## O-glucosyltransferase rumi (rumi) in Drosophila melanogaster

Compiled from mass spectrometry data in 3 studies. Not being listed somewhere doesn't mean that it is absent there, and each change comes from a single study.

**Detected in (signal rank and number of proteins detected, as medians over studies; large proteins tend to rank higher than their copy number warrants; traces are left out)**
S2R+ cells	no. 1600 of 4200 (1 study)
testis	no. 3500 of 5700 (1 study)

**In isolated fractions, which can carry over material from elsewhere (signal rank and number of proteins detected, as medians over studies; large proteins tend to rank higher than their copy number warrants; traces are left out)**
L2-4 cells, soluble nuclear extract	no. 710 of 3800 (1 study)
L2-4 cells, chromatin	no. 880 of 3400 (1 study)